Title: Whole-cell proteome of vehicle-treated human cultured cells from a FAM134C ER-phagy experiment (rows 1–411 of 8238)

Human cultured cells used to study FAM134C-mediated selective autophagy of the endoplasmic reticulum (ER-phagy) were treated with DMSO vehicle only and lysed whole for proteomics. This is the vehicle-control baseline for experiments with mTOR, CK2 and ATR inhibitors.

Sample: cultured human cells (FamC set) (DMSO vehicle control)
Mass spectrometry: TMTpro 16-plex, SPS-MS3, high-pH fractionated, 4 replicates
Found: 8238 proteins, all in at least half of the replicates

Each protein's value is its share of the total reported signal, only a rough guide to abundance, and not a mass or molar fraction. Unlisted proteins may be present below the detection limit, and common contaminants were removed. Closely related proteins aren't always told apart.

AHNAK (Neuroblast differentiation-associated protein AHNAK): 0.8%; PLEC (Plectin): 0.59%; MYH9 (Myosin-9): 0.32%; PRKDC (DNA-dependent protein kinase catalytic subunit): 0.29%; FLNC (Filamin-C): 0.29%; ACTB (Actin, cytoplasmic 1): 0.26%; FLNA (Filamin-A): 0.25%; DYNC1H1 (Cytoplasmic dynein 1 heavy chain 1): 0.23%; HSP90AB1 (Heat shock protein HSP 90-beta): 0.23%.
FASN (Fatty acid synthase): 0.21%; HSPD1 (60 kDa heat shock protein, mitochondrial): 0.21%; MKI67 (Proliferation marker protein Ki-67): 0.2%; HSPA8 (Heat shock cognate 71 kDa protein): 0.2%; VIM (Vimentin): 0.19%; GAPDH (Glyceraldehyde-3-phosphate dehydrogenase): 0.19%; TLN1 (Talin-1): 0.19%; EEF2 (Elongation factor 2): 0.19%; SPTAN1 (Spectrin alpha chain, non-erythrocytic 1): 0.18%.
SPTBN1 (Spectrin beta chain, non-erythrocytic 1): 0.17%; EIF3A (Eukaryotic translation initiation factor 3 subunit A): 0.17%; MACF1 (Microtubule-actin cross-linking factor 1, isoforms 1/2/3/4/5): 0.17%; PKM (Pyruvate kinase PKM): 0.17%; FLNB (Filamin-B): 0.16%; TOP2A (DNA topoisomerase 2-alpha): 0.16%; TUBB4B (Tubulin beta-4B chain): 0.16%; RANBP2 (E3 SUMO-protein ligase RanBP2): 0.15%; LRPPRC (Leucine-rich PPR motif-containing protein, mitochondrial): 0.15%.
CLTC (Clathrin heavy chain 1): 0.15%; EEF1A1 (Elongation factor 1-alpha 1): 0.15%; HSPA4 (Heat shock 70 kDa protein 4): 0.14%; SNRNP200 (U5 small nuclear ribonucleoprotein 200 kDa helicase): 0.14%; HSPA5 (Endoplasmic reticulum chaperone BiP): 0.14%; TPR (Nucleoprotein TPR): 0.14%; ENO1 (Alpha-enolase): 0.13%; GCN1 (Stalled ribosome sensor GCN1): 0.13%; SYNE1 (Nesprin-1): 0.13%.
HSPA9 (Stress-70 protein, mitochondrial): 0.13%; HNRNPM (Heterogeneous nuclear ribonucleoprotein M): 0.13%; DST (Dystonin): 0.13%; STIP1 (Stress-induced-phosphoprotein 1): 0.13%; ACTN1 (Alpha-actinin-1): 0.13%; CENPF (Centromere protein F): 0.13%; CKAP5 (Cytoskeleton-associated protein 5): 0.12%; CCT5 (T-complex protein 1 subunit epsilon): 0.12%; MAP4 (Microtubule-associated protein 4): 0.12%.
CCT8 (T-complex protein 1 subunit theta): 0.12%; PRPF8 (Pre-mRNA-processing-splicing factor 8): 0.12%; AHNAK2 (Protein AHNAK2): 0.12%; KTN1 (Kinectin): 0.12%; PARP1 (Poly [ADP-ribose] polymerase 1): 0.12%; VCP (Transitional endoplasmic reticulum ATPase): 0.12%; TUBA1C (Tubulin alpha-1C chain): 0.12%; VCL (Vinculin): 0.12%; EPRS1 (Bifunctional glutamate/proline--tRNA ligase): 0.11%.
HNRNPU (Heterogeneous nuclear ribonucleoprotein U): 0.11%; IQGAP1 (Ras GTPase-activating-like protein IQGAP1): 0.11%; GOLGB1 (Golgin subfamily B member 1): 0.11%; NONO (Non-POU domain-containing octamer-binding protein): 0.11%; NPM1 (Nucleophosmin): 0.11%; SYNE2 (Nesprin-2): 0.11%; ATP5F1A (ATP synthase F(1) complex subunit alpha, mitochondrial): 0.11%; ANXA2 (Annexin A2): 0.1%; MDN1 (Midasin): 0.1%.
FKBP4 (Peptidyl-prolyl cis-trans isomerase FKBP4): 0.1%; SMC1A (Structural maintenance of chromosomes protein 1A): 0.1%; HSP90B1 (Endoplasmin): 0.1%; CHD4 (Chromodomain-helicase-DNA-binding protein 4): 0.099%; LMNA (Prelamin-A/C): 0.099%; TFRC (Transferrin receptor protein 1): 0.099%; MSN (Moesin): 0.098%; EIF4G1 (Eukaryotic translation initiation factor 4 gamma 1): 0.098%; XRCC6 (X-ray repair cross-complementing protein 6): 0.096%.
PPIA (Peptidyl-prolyl cis-trans isomerase A): 0.095%; DHX9 (ATP-dependent RNA helicase A): 0.095%; MTHFD1 (C-1-tetrahydrofolate synthase, cytoplasmic): 0.094%; DDX21 (Nucleolar RNA helicase 2): 0.093%; CAD (Multifunctional protein CAD): 0.093%; NUMA1 (Nuclear mitotic apparatus protein 1): 0.093%; NES (Nestin): 0.091%; DDX5 (Probable ATP-dependent RNA helicase DDX5): 0.091%; SFPQ (Splicing factor, proline- and glutamine-rich): 0.091%.
SMCHD1 (Structural maintenance of chromosomes flexible hinge domain-containing protein 1): 0.091%; HSPH1 (Heat shock protein 105 kDa): 0.091%; PDCD11 (Protein RRP5 homolog): 0.09%; RRBP1 (Ribosome-binding protein 1): 0.09%; HUWE1 (E3 ubiquitin-protein ligase HUWE1): 0.09%; XRCC5 (X-ray repair cross-complementing protein 5): 0.089%; DDB1 (DNA damage-binding protein 1): 0.089%; HSP90AA1 (Heat shock protein HSP 90-alpha): 0.089%; NCL (Nucleolin): 0.088%.
SUPT16H (FACT complex subunit SPT16): 0.087%; P4HB (Protein disulfide-isomerase): 0.087%; HEATR1 (HEAT repeat-containing protein 1): 0.086%; HADHA (Trifunctional enzyme subunit alpha, mitochondrial): 0.086%; UBR4 (E3 ubiquitin-protein ligase UBR4): 0.086%; CCT3 (T-complex protein 1 subunit gamma): 0.085%; TCOF1 (Treacle protein): 0.085%; SF3B2 (Splicing factor 3B subunit 2): 0.084%; SF3B1 (Splicing factor 3B subunit 1): 0.084%.
H2BC12 (Histone H2B type 1-K): 0.084%; CCT2 (T-complex protein 1 subunit beta): 0.084%; ACLY (ATP-citrate synthase): 0.083%; UTP20 (Small subunit processome component 20 homolog): 0.083%; LMNB1 (Lamin-B1): 0.082%; TCP1 (T-complex protein 1 subunit alpha): 0.082%; EPB41L2 (Band 4.1-like protein 2): 0.081%; EIF5B (Eukaryotic translation initiation factor 5B): 0.081%; PABPC1 (Polyadenylate-binding protein 1): 0.081%.
MTREX (Exosome RNA helicase MTR4): 0.081%; EIF4G2 (Eukaryotic translation initiation factor 4 gamma 2): 0.081%; TOP1 (DNA topoisomerase 1): 0.08%; LARS1 (Leucine--tRNA ligase, cytoplasmic): 0.08%; MYH10 (Myosin-10): 0.08%; UBA1 (Ubiquitin-like modifier-activating enzyme 1): 0.079%; H4C1 (Histone H4): 0.079%; HNRNPA2B1 (Heterogeneous nuclear ribonucleoproteins A2/B1): 0.078%; MYOF (Myoferlin): 0.078%.
PDIA3 (Protein disulfide-isomerase A3): 0.078%; SMC4 (Structural maintenance of chromosomes protein 4): 0.077%; ATP1A1 (Sodium/potassium-transporting ATPase subunit alpha-1): 0.077%; SMC3 (Structural maintenance of chromosomes protein 3): 0.077%; PSMD2 (26S proteasome non-ATPase regulatory subunit 2): 0.077%; ILF3 (Interleukin enhancer-binding factor 3): 0.077%; IMMT (MICOS complex subunit MIC60): 0.076%; MDH2 (Malate dehydrogenase, mitochondrial): 0.075%; HNRNPR (Heterogeneous nuclear ribonucleoprotein R): 0.075%.
CSE1L (Exportin-2): 0.074%; DNMT1 (DNA (cytosine-5)-methyltransferase 1): 0.074%; TRRAP (Transformation/transcription domain-associated protein): 0.074%; HDLBP (Vigilin): 0.074%; IPO5 (Importin-5): 0.074%; MAP1B (Microtubule-associated protein 1B): 0.074%; LDHB (L-lactate dehydrogenase B chain): 0.073%; SMC2 (Structural maintenance of chromosomes protein 2): 0.073%; KRT18 (Keratin, type I cytoskeletal 18): 0.073%.
KIF4A (Chromosome-associated kinesin KIF4A): 0.072%; CIT (Citron Rho-interacting kinase): 0.072%; TARS1 (Threonine--tRNA ligase 1, cytoplasmic): 0.072%; ANLN (Anillin): 0.072%; HSPA1B (Heat shock 70 kDa protein 1B): 0.072%; ANXA6 (Annexin A6): 0.071%; EFTUD2 (116 kDa U5 small nuclear ribonucleoprotein component): 0.071%; CFL1 (Cofilin-1): 0.071%; CCT4 (T-complex protein 1 subunit delta): 0.07%.
HYOU1 (Hypoxia up-regulated protein 1): 0.07%; RPL3 (Large ribosomal subunit protein uL3): 0.07%; ATP5F1B (ATP synthase F(1) complex subunit beta, mitochondrial): 0.07%; BAZ1B (Tyrosine-protein kinase BAZ1B): 0.07%; CCT7 (T-complex protein 1 subunit eta): 0.069%; EEA1 (Early endosome antigen 1): 0.069%; NCAPD2 (Condensin complex subunit 1): 0.069%; NASP (Nuclear autoantigenic sperm protein): 0.068%; CSDE1 (Cold shock domain-containing protein E1): 0.068%.
ADAR (Double-stranded RNA-specific adenosine deaminase): 0.068%; DDX3X (ATP-dependent RNA helicase DDX3X): 0.068%; EEF1G (Elongation factor 1-gamma): 0.068%; AARS1 (Alanine--tRNA ligase, cytoplasmic): 0.068%; SMARCC1 (SWI/SNF complex subunit SMARCC1): 0.068%; CALR (Calreticulin): 0.068%; RBMX (RNA-binding motif protein, X chromosome): 0.067%; IARS1 (Isoleucine--tRNA ligase, cytoplasmic): 0.067%; UTRN (Utrophin): 0.067%.
SON (Protein SON): 0.067%; YWHAE (14-3-3 protein epsilon): 0.067%; GARS1 (Glycine--tRNA ligase): 0.067%; ZNF638 (Zinc finger protein 638): 0.066%; PGK1 (Phosphoglycerate kinase 1): 0.066%; GOLGA4 (Golgin subfamily A member 4): 0.066%; XPO1 (Exportin-1): 0.066%; TRIM28 (Transcription intermediary factor 1-beta): 0.065%; DDX1 (ATP-dependent RNA helicase DDX1): 0.065%.
CTNNA1 (Catenin alpha-1): 0.065%; MYBBP1A (Myb-binding protein 1A): 0.065%; PRRC2C (Protein PRRC2C): 0.065%; CCT6A (T-complex protein 1 subunit zeta): 0.065%; PSMD1 (26S proteasome non-ATPase regulatory subunit 1): 0.064%; RPS3 (Small ribosomal subunit protein uS3): 0.064%; PDS5A (Sister chromatid cohesion protein PDS5 homolog A): 0.064%; USP7 (Ubiquitin carboxyl-terminal hydrolase 7): 0.064%; YARS1 (Tyrosine--tRNA ligase, cytoplasmic): 0.064%.
COPA (Coatomer subunit alpha): 0.064%; AKAP12 (A-kinase anchor protein 12): 0.064%; GDI2 (Rab GDP dissociation inhibitor beta): 0.063%; ACTN4 (Alpha-actinin-4): 0.063%; SMARCA5 (SWI/SNF-related matrix-associated actin-dependent regulator of chromatin subfamily A member 5): 0.063%; KIF5B (Kinesin-1 heavy chain): 0.063%; PDIA4 (Protein disulfide-isomerase A4): 0.063%; EZR (Ezrin): 0.062%; HNRNPK (Heterogeneous nuclear ribonucleoprotein K): 0.062%.
ECPAS (Proteasome adapter and scaffold protein ECM29): 0.062%; RPS4X (Small ribosomal subunit protein eS4, X isoform): 0.062%; EIF4A1 (Eukaryotic initiation factor 4A-I): 0.061%; HNRNPL (Heterogeneous nuclear ribonucleoprotein L): 0.061%; YLPM1 (YLP motif-containing protein 1): 0.061%; NUP93 (Nuclear pore complex protein Nup93): 0.061%; GEMIN5 (Gem-associated protein 5): 0.061%; RRP12 (RRP12-like protein): 0.061%; NOLC1 (Nucleolar and coiled-body phosphoprotein 1): 0.061%.
HNRNPA1 (Heterogeneous nuclear ribonucleoprotein A1): 0.061%; CAND1 (Cullin-associated NEDD8-dissociated protein 1): 0.06%; RPLP0 (Large ribosomal subunit protein uL10): 0.06%; NAA15 (N-alpha-acetyltransferase 15, NatA auxiliary subunit): 0.06%; AP2B1 (AP-2 complex subunit beta): 0.06%; CNOT1 (CCR4-NOT transcription complex subunit 1): 0.059%; SF3B3 (Splicing factor 3B subunit 3): 0.059%; ROCK1 (Rho-associated protein kinase 1): 0.059%; PA2G4 (Proliferation-associated protein 2G4): 0.059%.
ATP2A2 (Sarcoplasmic/endoplasmic reticulum calcium ATPase 2): 0.059%; IMPDH2 (Inosine-5'-monophosphate dehydrogenase 2): 0.059%; POLR2A (DNA-directed RNA polymerase II subunit RPB1): 0.059%; GTF3C1 (General transcription factor 3C polypeptide 1): 0.059%; MATR3 (Matrin-3): 0.059%; GART (Trifunctional purine biosynthetic protein adenosine-3): 0.059%; LDHA (L-lactate dehydrogenase A chain): 0.058%; CAP1 (Adenylyl cyclase-associated protein 1): 0.058%; RAD50 (DNA repair protein RAD50): 0.058%.
VDAC1 (Non-selective voltage-gated ion channel VDAC1): 0.058%; HK1 (Hexokinase-1): 0.058%; ERC1 (ELKS/Rab6-interacting/CAST family member 1): 0.058%; AHCTF1 (Protein ELYS): 0.058%; RPL4 (Large ribosomal subunit protein uL4): 0.058%; MSH6 (DNA mismatch repair protein Msh6): 0.058%; TP53BP1 (TP53-binding protein 1): 0.058%; VARS1 (Valine--tRNA ligase): 0.058%; AHCY (Adenosylhomocysteinase): 0.057%.
PRDX1 (Peroxiredoxin-1): 0.057%; MTHFD1L (Monofunctional C1-tetrahydrofolate synthase, mitochondrial): 0.057%; TAGLN2 (Transgelin-2): 0.057%; DCTN1 (Dynactin subunit 1): 0.057%; EIF4B (Eukaryotic translation initiation factor 4B): 0.057%; IGF2R (Cation-independent mannose-6-phosphate receptor): 0.056%; DDX46 (Probable ATP-dependent RNA helicase DDX46): 0.056%; PNPT1 (Polyribonucleotide nucleotidyltransferase 1, mitochondrial): 0.056%; AFG3L2 (Mitochondrial inner membrane m-AAA protease component AFG3L2): 0.056%.
ROCK2 (Rho-associated protein kinase 2): 0.056%; SAFB2 (Scaffold attachment factor B2): 0.056%; ACO2 (Aconitate hydratase, mitochondrial): 0.056%; RPS10 (Small ribosomal subunit protein eS10): 0.056%; NPEPPS (Puromycin-sensitive aminopeptidase): 0.056%; KARS1 (Lysine--tRNA ligase): 0.056%; PRPF6 (Pre-mRNA-processing factor 6): 0.056%; OPA1 (Dynamin-like GTPase OPA1, mitochondrial): 0.056%; IPO7 (Importin-7): 0.055%.
HNRNPC (Heterogeneous nuclear ribonucleoproteins C1/C2): 0.055%; DDX18 (ATP-dependent RNA helicase DDX18): 0.055%; RPL5 (Large ribosomal subunit protein uL18): 0.055%; KIF20B (Kinesin-like protein KIF20B): 0.055%; URB1 (Nucleolar pre-ribosomal-associated protein 1): 0.055%; KPNB1 (Importin subunit beta-1): 0.055%; DHX15 (ATP-dependent RNA helicase DHX15): 0.055%; PSMC3 (26S proteasome regulatory subunit 6A): 0.055%; RIF1 (Telomere-associated protein RIF1): 0.055%.
HMGCS1 (Hydroxymethylglutaryl-CoA synthase, cytoplasmic): 0.055%; XRN2 (5'-3' exoribonuclease 2): 0.055%; RPS3A (Small ribosomal subunit protein eS1): 0.054%; RPN1 (Dolichyl-diphosphooligosaccharide--protein glycosyltransferase subunit 1): 0.054%; ITGB1 (Integrin beta-1): 0.054%; NUP205 (Nuclear pore complex protein Nup205): 0.054%; NUDC (Nuclear migration protein nudC): 0.054%; EIF2S1 (Eukaryotic translation initiation factor 2 subunit 1): 0.054%; SERBP1 (SERPINE1 mRNA-binding protein 1): 0.054%.
PUF60 (Poly(U)-binding-splicing factor PUF60): 0.054%; CANX (Calnexin): 0.054%; HADHB (Trifunctional enzyme subunit beta, mitochondrial): 0.054%; NSUN2 (RNA cytosine C(5)-methyltransferase NSUN2): 0.054%; RPS27A (Ubiquitin-ribosomal protein eS31 fusion protein): 0.053%; XPO5 (Exportin-5): 0.053%; ACIN1 (Apoptotic chromatin condensation inducer in the nucleus): 0.053%; EIF3C (Eukaryotic translation initiation factor 3 subunit C): 0.053%; HNRNPD (Heterogeneous nuclear ribonucleoprotein D0): 0.053%.
SYMPK (Symplekin): 0.053%; NUP98 (Nuclear pore complex protein Nup98-Nup96): 0.052%; PSMD11 (26S proteasome non-ATPase regulatory subunit 11): 0.052%; MCM5 (DNA replication licensing factor MCM5): 0.052%; NOMO2 (BOS complex subunit NOMO2): 0.052%; RARS1 (Arginine--tRNA ligase, cytoplasmic): 0.052%; UGGT1 (UDP-glucose:glycoprotein glucosyltransferase 1): 0.052%; EIF5 (Eukaryotic translation initiation factor 5): 0.052%; LMNB2 (Lamin-B2): 0.052%.
CS (Citrate synthase, mitochondrial): 0.052%; AP2A1 (AP-2 complex subunit alpha-1): 0.052%; TKT (Transketolase): 0.051%; COPB2 (Coatomer subunit beta'): 0.051%; SUGP2 (SURP and G-patch domain-containing protein 2): 0.051%; EPB41L3 (Band 4.1-like protein 3): 0.051%; SND1 (Staphylococcal nuclease domain-containing protein 1): 0.051%; DNAJC13 (DnaJ homolog subfamily C member 13): 0.051%; POLR1A (DNA-directed RNA polymerase I subunit RPA1): 0.051%.
TRIP11 (Thyroid receptor-interacting protein 11): 0.051%; CLIP1 (CAP-Gly domain-containing linker protein 1): 0.051%; PNN (Pinin): 0.051%; ACADVL (Very long-chain specific acyl-CoA dehydrogenase, mitochondrial): 0.051%; MYO1B (Unconventional myosin-Ib): 0.051%; SRPRA (Signal recognition particle receptor subunit alpha): 0.051%; TPI1 (Triosephosphate isomerase): 0.051%; RANGAP1 (Ran GTPase-activating protein 1): 0.051%; GCC2 (GRIP and coiled-coil domain-containing protein 2): 0.051%.
PSMD3 (26S proteasome non-ATPase regulatory subunit 3): 0.051%; RPS2 (Small ribosomal subunit protein uS5): 0.05%; EIF3B (Eukaryotic translation initiation factor 3 subunit B): 0.05%; NSF (Vesicle-fusing ATPase): 0.05%; RNF213 (E3 ubiquitin-protein ligase RNF213): 0.05%; HNRNPA3 (Heterogeneous nuclear ribonucleoprotein A3): 0.05%; CKAP4 (Cytoskeleton-associated protein 4): 0.05%; RECQL (ATP-dependent DNA helicase Q1): 0.05%; PSMC1 (26S proteasome regulatory subunit 4): 0.05%.
SUPT6H (Transcription elongation factor SPT6): 0.05%; QARS1 (Glutamine--tRNA ligase): 0.05%; NCKAP1 (Nck-associated protein 1): 0.05%; PDCD6IP (Programmed cell death 6-interacting protein): 0.05%; FTSJ3 (pre-rRNA 2'-O-ribose RNA methyltransferase FTSJ3): 0.05%; MCM4 (DNA replication licensing factor MCM4): 0.05%; COPB1 (Coatomer subunit beta): 0.05%; LIMA1 (LIM domain and actin-binding protein 1): 0.05%; ESF1 (ESF1 homolog): 0.05%.
CUL4B (Cullin-4B): 0.05%; SEPTIN9 (Septin-9): 0.049%; G3BP1 (Ras GTPase-activating protein-binding protein 1): 0.049%; PCBP1 (Poly(rC)-binding protein 1): 0.049%; TOMM70 (Mitochondrial import receptor subunit TOM70): 0.049%; TJP2 (Tight junction protein 2): 0.049%; TRIO (Triple functional domain protein): 0.049%; THRAP3 (Thyroid hormone receptor-associated protein 3): 0.049%; MYO1C (Unconventional myosin-Ic): 0.049%.
SRRM2 (Serine/arginine repetitive matrix protein 2): 0.048%; MVP (Major vault protein): 0.048%; HCFC1 (Host cell factor 1): 0.048%; DHX30 (ATP-dependent RNA helicase DHX30): 0.048%; AKAP9 (A-kinase anchor protein 9): 0.048%; NNT (NAD(P) transhydrogenase, mitochondrial): 0.048%; MCM3 (DNA replication licensing factor MCM3): 0.048%; KIF2C (Kinesin-like protein KIF2C): 0.048%; RTCB (RNA-splicing ligase RtcB homolog): 0.048%.
NOP2 (28S rRNA (cytosine(4447)-C(5))-methyltransferase): 0.048%; TUBB6 (Tubulin beta-6 chain): 0.048%; WDR3 (WD repeat-containing protein 3): 0.048%; H1-4 (Histone H1.4): 0.048%; MCM6 (DNA replication licensing factor MCM6): 0.048%; TXLNA (Alpha-taxilin): 0.048%; VPS13C (Intermembrane lipid transfer protein VPS13C): 0.048%; BPTF (Nucleosome-remodeling factor subunit BPTF): 0.047%; NOP56 (Nucleolar protein 56): 0.047%.
TUFM (Elongation factor Tu, mitochondrial): 0.047%; CCAR1 (Cell division cycle and apoptosis regulator protein 1): 0.047%; SLTM (SAFB-like transcription modulator): 0.047%; TPX2 (Targeting protein for Xklp2): 0.047%; NAT10 (RNA cytidine acetyltransferase): 0.047%; SF3A1 (Splicing factor 3A subunit 1): 0.047%; ILF2 (Interleukin enhancer-binding factor 2): 0.047%; YWHAZ (14-3-3 protein zeta/delta): 0.047%; DNM1L (Dynamin-1-like protein): 0.047%.
RSL1D1 (Ribosomal L1 domain-containing protein 1): 0.047%; SACS (Sacsin): 0.047%; TRAP1 (Heat shock protein 75 kDa, mitochondrial): 0.047%; ARF1 (ADP-ribosylation factor 1): 0.047%; DDX27 (Probable ATP-dependent RNA helicase DDX27): 0.047%; MCM2 (DNA replication licensing factor MCM2): 0.047%; RUVBL2 (RuvB-like 2): 0.046%; GMPS (GMP synthase [glutamine-hydrolyzing]): 0.046%; CNDP2 (Cytosolic non-specific dipeptidase): 0.046%.
EEF1D (Elongation factor 1-delta): 0.046%; BMS1 (Ribosome biogenesis protein BMS1 homolog): 0.046%; SHMT2 (Serine hydroxymethyltransferase, mitochondrial): 0.046%; GPI (Glucose-6-phosphate isomerase): 0.046%; KNTC1 (Kinetochore-associated protein 1): 0.046%; USP14 (Ubiquitin carboxyl-terminal hydrolase 14): 0.046%; RBM25 (RNA-binding protein 25): 0.046%; DNAJC7 (DnaJ homolog subfamily C member 7): 0.046%; HSPB1 (Heat shock protein beta-1): 0.046%.
TGM2 (Protein-glutamine gamma-glutamyltransferase 2): 0.046%; SFN (14-3-3 protein sigma): 0.045%; RAB1A (Ras-related protein Rab-1A): 0.045%; CPSF1 (Cleavage and polyadenylation specificity factor subunit 1): 0.045%; CLUH (Clustered mitochondria protein homolog): 0.045%; CCAR2 (Cell cycle and apoptosis regulator protein 2): 0.045%; KIF11 (Kinesin-like protein KIF11): 0.045%; PSMC2 (26S proteasome regulatory subunit 7): 0.045%; SRRT (Serrate RNA effector molecule homolog): 0.045%.
ESYT1 (Extended synaptotagmin-1): 0.045%; GSPT1 (Eukaryotic peptide chain release factor GTP-binding subunit ERF3A): 0.045%; PYGL (Glycogen phosphorylase, liver form): 0.045%; ATIC (Bifunctional purine biosynthesis protein ATIC): 0.045%; MYO18A (Unconventional myosin-XVIIIa): 0.044%; TOP2B (DNA topoisomerase 2-beta): 0.044%; DIAPH1 (Protein diaphanous homolog 1): 0.044%; NUP214 (Nuclear pore complex protein Nup214): 0.044%; SSB (Lupus La protein): 0.044%.
HNRNPF (Heterogeneous nuclear ribonucleoprotein F): 0.044%; SPAG9 (C-Jun-amino-terminal kinase-interacting protein 4): 0.044%; KHSRP (Far upstream element-binding protein 2): 0.044%; ALDH18A1 (Delta-1-pyrroline-5-carboxylate synthase): 0.044%; TNPO1 (Transportin-1): 0.044%; PPIB (Peptidyl-prolyl cis-trans isomerase B): 0.044%; AFDN (Afadin): 0.043%; PDS5B (Sister chromatid cohesion protein PDS5 homolog B): 0.043%; CYFIP1 (Cytoplasmic FMR1-interacting protein 1): 0.043%.
UBR5 (E3 ubiquitin-protein ligase UBR5): 0.043%; UBA6 (Ubiquitin-like modifier-activating enzyme 6): 0.043%; LETM1 (Mitochondrial proton/calcium exchanger protein): 0.043%; LGALS1 (Galectin-1): 0.043%; HNRNPUL2 (Heterogeneous nuclear ribonucleoprotein U-like protein 2): 0.043%; SNRNP70 (U1 small nuclear ribonucleoprotein 70 kDa): 0.043%; GOT2 (Aspartate aminotransferase, mitochondrial): 0.043%; PCNA (Proliferating cell nuclear antigen): 0.043%; COPG1 (Coatomer subunit gamma-1): 0.043%.
POLR2B (DNA-directed RNA polymerase II subunit RPB2): 0.043%; ST13 (Hsc70-interacting protein): 0.043%; FH (Fumarate hydratase, mitochondrial): 0.043%; USP5 (Ubiquitin carboxyl-terminal hydrolase 5): 0.043%; FSCN1 (Fascin): 0.043%; FRYL (Protein furry homolog-like): 0.043%.

Large cytoskeletal scaffolds such as AHNAK, plectin, non-muscle myosin-9 and the filamins lead the list, alongside chaperones, translation factors and glycolytic enzymes. High levels of Ki-67 and topoisomerase 2-alpha point to actively proliferating cells.